**PPP1R15A – Protein phosphatase 1 regulatory subunit 15A in Homo sapiens**

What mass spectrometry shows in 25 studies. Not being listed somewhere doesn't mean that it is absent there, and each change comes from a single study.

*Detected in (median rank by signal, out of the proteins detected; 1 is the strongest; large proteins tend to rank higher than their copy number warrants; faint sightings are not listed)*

* luminal progenitor cells [no. 3000 of 5800 (1 study)]

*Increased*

* human A375 melanoma cells | CR-1-31-B (10 nM, 36 h) vs DMSO | quantified only in A375 CR-1-31-B (n=4)
* human A549 lung epithelial cells | A. baumannii outer membrane vesicles (100 μg/ml, 3 h) vs PBS | 4.6-fold (n=5)
* human fibroblast cells | Sendai virus (6 h) vs uninfected | 1.6-fold (n=2)
* human fibroblast cells | Sendai virus (8 h) vs uninfected | 1.5-fold (n=2)
* human HEK293T cells | MG132 vs DMSO in complete medium | quantified only in MG132 complete (n=4)
* human HEK293T cells | MG132 vs DMSO in cysteine-free medium | quantified only in MG132 cys-free (n=4)
* human HFFF-TERT fibroblasts | MG132 (from 2 h after infection) vs no MG132, in vaccinia virus infection at 12 h | 2.9-fold (n=3)
* human HT-1080 fibrosarcoma cells | elesclomol with CuCl2 vs vehicle (DMSO) | 6-fold (n=3)
* human Huh7 hepatoma cells | 10 mM FAC with copper vs 10 mM FAC alone | 1.7-fold (n=4)
* human IMR90 lung fibroblasts | 8 uM Bortezomib (4 h) vs untreated, proliferative cells | quantified only in Prolif. + Bortezomib (n=4)
* human IMR90 lung fibroblasts | 8 uM Bortezomib (4 h) vs untreated, senescent cells | quantified only in Senescent + Bortezomib (n=4)
* human NCI-H1944 lung adenocarcinoma cells | IFN-γ (24 h) vs no IFN-γ, both with PTP4A1 siRNA | 2.4-fold (n=3)
* human NCI-H1944 lung adenocarcinoma cells | IFN-γ (48 h) vs no IFN-γ, both with PTP4A1 siRNA | 1.4-fold (n=3)
* human NCI-H660 cells | compound T (48 h) vs DMSO | 2.1-fold (n=3)
* human PC3 cells | compound T (48 h) vs DMSO | quantified only in PC3 T (n=3)
* in vitro differentiated human SGBS adipocytes | 10 µM TBBPA vs DMSO (8 days) | quantified only in TBBPA 10 µM 8d (n=4)

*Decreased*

* human UM-Chor1 chordoma cells expressing Cas9 | TBXT-inhibiting DARPin D4 vs control DARPin E3_5, both with non-targeting sgRNA | quantified only in control (n=3)
* human UM-Chor1 chordoma cells expressing Cas9 | TBXT-inhibiting DARPin D4 vs control DARPin E3_5, both with IGFBP3 knockout | 3-fold (n=3)

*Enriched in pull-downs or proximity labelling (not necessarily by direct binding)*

* APEX2 proximity-labelling streptavidin pull-downs from human HEK293 Flp-In T-REx cells | APEX2-ULK1 vs APEX2 alone, both with non-targeting siRNA | quantified only in APEX2-ULK1, control siRNA (n=3)
* APEX2 proximity-labelling streptavidin pull-downs from human HEK293 Flp-In T-REx cells | APEX2-ULK1 vs APEX2 alone, both with FIP200 siRNA | 3.4-fold (n=3)
* streptavidin pull-downs of biotinylated proteins from human HEK293T cells transiently expressing APEX2 fusion proteins | GPER1-APEX2 proximity labelling vs APEX2-NES control | 42-fold (n=3)
* streptavidin pull-downs of biotinylated proteins from human HEK293T cells transiently expressing APEX2 fusion proteins | GPER1-APEX2 with estradiol vs APEX2-NES control | 51-fold (n=3)
* anti-FLAG pull-downs from human MDA-MB-231 cells | SpCas9-Flag pull-down vs empty-vector control pull-down | 8.3-fold (n=3)
* BioID proximity-labelled proteins from human T-REx HEK293 cells | NS2A BioID vs negative control | quantified only in NS2A (n=3)
* APEX2 proximity-labelling streptavidin pull-downs from human U2OS Flp-In T-REx cells expressing mitochondria-anchored FRB-FIS1 | APEX2-ULK1 wild type vs APEX2 alone, both tethered to mitochondria | quantified only in ULK1 wild-type (n=3)

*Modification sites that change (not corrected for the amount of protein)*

* S143 phosphorylation (O75807): human BL-2 Burkitt lymphoma cells | 30 min anti-IgM stimulation vs unstimulated, both with DMSO solvent | 2.5-fold higher (n=2)
* S143 phosphorylation (O75807): human ML-1 cells | 10% serum (10 min) vs untreated | 1.9-fold higher (n=4)
* S143 phosphorylation (O75807): human MM.1S multiple myeloma cells | z-VAD-FMK added to carfilzomib vs carfilzomib alone | 2.3-fold higher (n=3)
* S143 phosphorylation (O75807): human OVCAR-8 ovarian cancer cells | brigatinib (2.5 µM, 24 h) vs untreated | 1.9-fold lower (n=3)
* S143 phosphorylation (O75807): human RPE-1 retinal pigment epithelial cells | DYRK1A(WT)-SFB overexpression vs parental | 1.9-fold lower (n=4)
* S143 phosphorylation (O75807): human RPE-1 retinal pigment epithelial cells | kinase-dead DYRK1A(K188R)-SFB vs wild-type DYRK1A-SFB overexpression | 2-fold higher (n=4)
* S143 phosphorylation (O75807): human SW-480 colorectal adenocarcinoma cells | LB-100 (4 µM, 12 h) vs untreated | 6.8-fold higher (n=4)
* S145 phosphorylation (O75807): human NCI-H358 lung cancer cells | MRTX1257 (72 h) vs DMSO | 3.8-fold lower (n=4)